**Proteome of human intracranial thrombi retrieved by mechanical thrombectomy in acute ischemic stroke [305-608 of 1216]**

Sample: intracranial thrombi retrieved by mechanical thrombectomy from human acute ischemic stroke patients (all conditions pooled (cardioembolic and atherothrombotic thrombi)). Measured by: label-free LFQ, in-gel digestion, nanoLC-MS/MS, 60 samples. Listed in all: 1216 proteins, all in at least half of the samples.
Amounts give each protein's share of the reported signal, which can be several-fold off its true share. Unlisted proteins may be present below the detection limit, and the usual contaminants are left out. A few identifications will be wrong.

305. RTN3; 0.019%, seen in 57 of 60
306. PPP1CA; 0.019%
307. PARVB; 0.019%, seen in 59 of 60
308. TCP1; 0.019%
309. TGFB1; 0.019%
310. ACAT2; 0.019%
311. MVP; 0.019%
312. PYGB; 0.019%
313. PSMA3; 0.019%, seen in 56 of 60
314. SPTBN1; 0.019%
315. ADAM10; 0.018%
316. FAH; 0.018%
317. OLA1; 0.018%
318. GLOD4; 0.018%
319. SERPING1; 0.018%
320. PADI4; 0.018%
321. BLMH; 0.018%
322. IGHG4; 0.018%, seen in 57 of 60
323. SERPINB6; 0.018%
324. PSMB1; 0.018%, seen in 41 of 60
325. DLD; 0.017%
326. VAT1; 0.017%
327. PIP4K2A; 0.017%
328. SEPTIN2; 0.017%
329. FBXO7; 0.017%, seen in 59 of 60
330. AKR7A2; 0.017%, seen in 59 of 60
331. GMPR; 0.017%
332. NAPA; 0.017%, seen in 57 of 60
333. UGP2; 0.017%, seen in 59 of 60
334. HSPA4; 0.017%
335. EEF2; 0.017%
336. FBLN1; 0.017%
337. PAICS; 0.017%
338. MGLL; 0.017%
339. NPEPPS; 0.017%
340. ADD1; 0.016%
341. RAN; 0.016%, seen in 58 of 60
342. CAPG; 0.016%
343. CFHR1; 0.016%, seen in 58 of 60
344. XPNPEP1; 0.016%
345. H2BC13/H2BC14/H2BC15/…; 0.016%
346. HPSE; 0.016%
347. PAFAH1B1; 0.016%
348. MYLK; 0.016%
349. GP9; 0.016%, seen in 55 of 60
350. UROD; 0.016%
351. FHL1; 0.016%, seen in 57 of 60
352. UBE2O; 0.015%
353. DNM1L; 0.015%
354. GFUS; 0.015%, seen in 58 of 60
355. SDHA; 0.015%
356. PPP2CA; 0.015%
357. MLEC; 0.015%
358. LMNB1; 0.015%, seen in 59 of 60
359. CA3; 0.015%, seen in 51 of 60
360. CNDP2; 0.015%
361. LRBA; 0.015%
362. EMILIN1; 0.015%
363. CTSD; 0.015%
364. TPP1; 0.015%
365. CORO1B; 0.015%, seen in 59 of 60
366. NCF4; 0.015%, seen in 59 of 60
367. ARRB1; 0.015%
368. RAB6B; 0.015%, seen in 53 of 60
369. AK1; 0.014%, seen in 49 of 60
370. CCT5; 0.014%
371. GP5; 0.014%
372. CYBB; 0.014%
373. ECH1; 0.014%, seen in 58 of 60
374. TUBB; 0.014%, seen in 59 of 60
375. AP2A1; 0.014%
376. SLC25A3; 0.014%
377. AP1G1; 0.014%
378. HLA-H; 0.014%, seen in 51 of 60
379. RPIA; 0.014%, seen in 55 of 60
380. TXNL1; 0.014%
381. PGLYRP1; 0.014%, seen in 59 of 60
382. GNAQ; 0.014%
383. ERP44; 0.014%
384. AP1M1; 0.014%
385. ATP2A2; 0.014%
386. EIF4A1; 0.014%
387. H4C1; 0.014%
388. HADHA; 0.013%
389. EHD1; 0.013%, seen in 58 of 60
390. HSPD1; 0.013%
391. ATP5F1A; 0.013%, seen in 59 of 60
392. ALDH16A1; 0.013%
393. VPS35; 0.013%
394. ACTR1A; 0.013%, seen in 59 of 60
395. COPA; 0.013%
396. GLO1; 0.013%, seen in 57 of 60
397. MAPK1; 0.013%
398. PDIA5; 0.013%, seen in 59 of 60
399. PCYOX1L; 0.013%, seen in 59 of 60
400. SEPTIN6; 0.013%
401. NIPSNAP3A; 0.013%, seen in 48 of 60
402. RNASE3; 0.013%, seen in 55 of 60
403. PRDX4; 0.013%, seen in 56 of 60
404. RAB14; 0.013%, seen in 54 of 60
405. HMGB2; 0.012%, seen in 41 of 60
406. TUBA1B; 0.012%, seen in 58 of 60
407. UQCRC2; 0.012%
408. LAMP1; 0.012%
409. IDH1; 0.012%
410. PEBP1; 0.012%, seen in 44 of 60
411. AMBP; 0.012%
412. TXNRD1; 0.012%
413. RHCE; 0.012%, seen in 52 of 60
414. RAB1A; 0.012%, seen in 51 of 60
415. H1-2; 0.012%, seen in 42 of 60
416. MYL12A/MYL12B; 0.012%
417. ATP6V1A; 0.012%
418. BCAP31; 0.012%, seen in 40 of 60
419. ARHGAP1; 0.012%, seen in 58 of 60
420. NSFL1C; 0.012%
421. EIF2S3/EIF2S3B; 0.012%
422. DIAPH1; 0.012%
423. RUVBL2; 0.012%, seen in 54 of 60
424. NDUFS1; 0.012%
425. PSMA2; 0.012%, seen in 50 of 60
426. GPX1; 0.012%, seen in 50 of 60
427. ADH5; 0.012%
428. GLUD1/GLUD2; 0.011%
429. ALDH9A1; 0.011%
430. PRKCSH; 0.011%
431. PRDX3; 0.011%, seen in 53 of 60
432. HLA-B; 0.011%, seen in 57 of 60
433. LTBP1; 0.011%, seen in 57 of 60
434. UQCRC1; 0.011%, seen in 58 of 60
435. LXN; 0.011%, seen in 54 of 60
436. PCMT1; 0.011%, seen in 54 of 60
437. PDE5A; 0.011%, seen in 58 of 60
438. DARS1; 0.011%
439. TAGLN2; 0.011%, seen in 53 of 60
440. RALB; 0.011%, seen in 54 of 60
441. ADD2; 0.011%, seen in 57 of 60
442. ESAM; 0.011%
443. BSG; 0.011%
444. LAP3; 0.011%, seen in 59 of 60
445. C9; 0.011%, seen in 57 of 60
446. SPTAN1; 0.011%
447. GBE1; 0.01%
448. CHI3L1; 0.01%, seen in 59 of 60
449. ITIH1; 0.01%
450. RAB5C; 0.01%, seen in 52 of 60
451. RAC2; 0.01%, seen in 50 of 60
452. AKR1A1; 0.01%
453. ROCK2; 0.01%, seen in 57 of 60
454. AK2; 0.01%, seen in 52 of 60
455. TUBA4A; 0.01%, seen in 47 of 60
456. YWHAQ; 0.01%, seen in 53 of 60
457. AHSG; 0.01%
458. SORD; 0.01%
459. COPS6; 0.01%
460. AARS1; 0.01%, seen in 59 of 60
461. PSMD1; 0.0099%
462. TKFC; 0.0099%
463. LMAN2; 0.0099%
464. SERPIND1; 0.0099%
465. CPNE1; 0.0098%, seen in 59 of 60
466. FSCN1; 0.0098%, seen in 58 of 60
467. RAB8A; 0.0098%, seen in 57 of 60
468. RDH11; 0.0096%, seen in 54 of 60
469. ERAP1; 0.0096%
470. RTN1; 0.0095%, seen in 59 of 60
471. USP15; 0.0095%, seen in 59 of 60
472. ACTG1; 0.0095%, seen in 38 of 60
473. WARS1; 0.0094%
474. ATP1A1; 0.0093%
475. MTHFD1; 0.0093%
476. PTPRJ; 0.0093%
477. MPP1; 0.0092%, seen in 57 of 60
478. EML2; 0.0092%
479. SERPINB9; 0.0092%
480. LANCL1; 0.0092%, seen in 58 of 60
481. CPPED1; 0.0091%
482. CCS; 0.0091%
483. CPT1A; 0.0091%
484. TMED7; 0.0091%, seen in 58 of 60
485. SQOR; 0.009%
486. GCA; 0.009%, seen in 45 of 60
487. PFKL; 0.0089%
488. PSMD6; 0.0089%
489. CBR1; 0.0088%, seen in 57 of 60
490. ARG1; 0.0088%
491. PAFAH1B3; 0.0088%, seen in 57 of 60
492. PSMB4; 0.0087%, seen in 53 of 60
493. CYBA; 0.0087%
494. SND1; 0.0087%
495. PSMC3; 0.0087%
496. IGLL5/IGLC1; 0.0086%, seen in 59 of 60
497. HK3; 0.0084%
498. COPS5; 0.0083%
499. PSMF1; 0.0083%, seen in 56 of 60
500. NID1; 0.0082%, seen in 57 of 60
501. APOD; 0.0082%, seen in 55 of 60
502. SLC25A5; 0.0082%, seen in 54 of 60
503. ADSL; 0.0082%, seen in 59 of 60
504. PCBP1; 0.0081%, seen in 59 of 60
505. ANO6; 0.0081%
506. PLBD1; 0.0081%, seen in 58 of 60
507. PHB2; 0.0081%, seen in 57 of 60
508. RNASE2; 0.0081%, seen in 51 of 60
509. M6PR; 0.0081%
510. PSTPIP2; 0.0081%, seen in 55 of 60
511. HYOU1; 0.0079%, seen in 59 of 60
512. PITHD1; 0.0079%, seen in 57 of 60
513. ATP8A1; 0.0079%
514. IGHV4-61/IGHV4-59/IGHV4-38-2/…; 0.0078%, seen in 46 of 60
515. PSMD7; 0.0078%
516. ARL6IP5; 0.0078%, seen in 59 of 60
517. AMPD2; 0.0078%, seen in 59 of 60
518. COPS4; 0.0078%
519. IGKV3-20; 0.0077%, seen in 46 of 60
520. HMBS; 0.0077%, seen in 51 of 60
521. AGT; 0.0077%
522. COPB2; 0.0076%, seen in 58 of 60
523. JAM3; 0.0076%, seen in 54 of 60
524. CD63; 0.0076%, seen in 58 of 60
525. CAPNS1; 0.0076%, seen in 48 of 60
526. EFEMP1; 0.0075%
527. MAPK14; 0.0075%
528. NCF1; 0.0075%
529. F13B; 0.0075%, seen in 59 of 60
530. PSMD13; 0.0074%
531. IGHV3-7/IGHV3-21/IGHV3-48/…; 0.0074%, seen in 48 of 60
532. DNM2; 0.0074%, seen in 59 of 60
533. OTUB1; 0.0074%
534. HMGB1/HMGB1P1; 0.0074%, seen in 42 of 60
535. CSRP1; 0.0074%, seen in 48 of 60
536. NSF; 0.0072%
537. NUCB1; 0.0072%, seen in 55 of 60
538. ETFA; 0.0072%, seen in 55 of 60
539. IMMT; 0.0072%, seen in 59 of 60
540. PKLR; 0.0071%, seen in 56 of 60
541. TXNDC5; 0.007%
542. GRHPR; 0.007%
543. SEPTIN5; 0.007%, seen in 55 of 60
544. ANPEP; 0.007%
545. RAB7A; 0.007%, seen in 55 of 60
546. PSME2; 0.0069%, seen in 53 of 60
547. PPP2R1A; 0.0069%
548. UBASH3B; 0.0069%, seen in 56 of 60
549. CD226; 0.0069%, seen in 58 of 60
550. ACO1; 0.0069%
551. ALDH2; 0.0068%, seen in 59 of 60
552. PSMB5; 0.0068%, seen in 42 of 60
553. RUVBL1; 0.0068%, seen in 59 of 60
554. HSPA9; 0.0068%, seen in 59 of 60
555. TST; 0.0068%, seen in 51 of 60
556. DCTN1; 0.0067%, seen in 59 of 60
557. PFAS; 0.0067%, seen in 59 of 60
558. RNF123; 0.0067%, seen in 58 of 60
559. PREP; 0.0067%
560. FLII; 0.0067%
561. MPIG6B; 0.0066%, seen in 53 of 60
562. CEACAM8; 0.0065%
563. PFN1; 0.0065%
564. OGDH; 0.0065%, seen in 59 of 60
565. ATP2C1; 0.0065%, seen in 46 of 60
566. PRMT5; 0.0065%, seen in 58 of 60
567. MAT2B; 0.0064%, seen in 46 of 60
568. TPM1; 0.0064%, seen in 55 of 60
569. TARS1; 0.0064%
570. CYC1; 0.0064%, seen in 58 of 60
571. PSMB3; 0.0063%, seen in 59 of 60
572. PRKAR1A; 0.0063%, seen in 58 of 60
573. RAD23A; 0.0063%, seen in 55 of 60
574. IGKV2-29/IGKV2D-29/IGKV2D-26; 0.0062%, seen in 48 of 60
575. DLST; 0.0062%
576. CLIC4; 0.0062%, seen in 48 of 60
577. TMOD1; 0.0062%, seen in 52 of 60
578. ALOX5; 0.0062%, seen in 58 of 60
579. LGALS3; 0.0062%, seen in 59 of 60
580. H1-5; 0.0061%, seen in 39 of 60
581. H2AC14/H2AC12/H2AJ/…; 0.0061%
582. CRLF3; 0.006%, seen in 59 of 60
583. STX11; 0.006%, seen in 54 of 60
584. ACOX1; 0.006%, seen in 57 of 60
585. TYMP; 0.0059%, seen in 51 of 60
586. STRAP; 0.0059%, seen in 59 of 60
587. PGLS; 0.0059%, seen in 52 of 60
588. CD177; 0.0059%, seen in 55 of 60
589. CDC42; 0.0059%, seen in 42 of 60
590. HNRNPU; 0.0059%, seen in 53 of 60
591. PSMB6; 0.0059%, seen in 54 of 60
592. GNB2; 0.0058%, seen in 55 of 60
593. PPP1R7; 0.0058%
594. BROX; 0.0058%, seen in 58 of 60
595. HBG1; 0.0058%, seen in 52 of 60
596. PSMD3; 0.0058%, seen in 58 of 60
597. BST1; 0.0058%, seen in 56 of 60
598. C4A; 0.0058%, seen in 54 of 60
599. CASP3; 0.0058%, seen in 55 of 60
600. WDR44; 0.0057%, seen in 56 of 60
601. CHIT1; 0.0057%, seen in 53 of 60
602. EHD3; 0.0057%, seen in 51 of 60
603. PFKP; 0.0056%, seen in 59 of 60
604. LY6G6F; 0.0056%, seen in 52 of 60
605. ABHD14B; 0.0056%, seen in 42 of 60
606. SLC44A1; 0.0056%, seen in 58 of 60
607. CD151; 0.0056%, seen in 50 of 60
608. PSMB2; 0.0056%, seen in 47 of 60